LOC100778815, Coatomer subunit delta in Glycine max

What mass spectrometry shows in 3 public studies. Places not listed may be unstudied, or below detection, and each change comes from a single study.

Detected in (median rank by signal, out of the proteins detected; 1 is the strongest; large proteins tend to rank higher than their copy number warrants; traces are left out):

• alternative protein food	rank 1100 of 4300 (1 study)
• root	rank 1200 of 5500 (1 study)
• leaf	rank 4100 of 7200 (1 study)